**Glaucasterol**

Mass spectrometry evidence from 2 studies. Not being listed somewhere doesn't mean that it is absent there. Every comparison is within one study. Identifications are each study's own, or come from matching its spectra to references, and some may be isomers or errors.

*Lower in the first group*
G6pd knockout vs G6pd control — activated splenic naive CD8+ T cells from male C57BL/6J mice, cultured with anti-CD3, anti-CD28 and IL-2 for 24 h — 4-fold (n=3)
grain-based chow vs low-fiber purified diet, both with anti-PD-1 — feces of female C57BL/6J mice bearing subcutaneous tumors — 4.7-fold (n=6)
high-cellulose purified diet vs low-fiber purified diet, both with anti-PD-1 — feces of female C57BL/6J mice bearing subcutaneous tumors — 2-fold (n=6)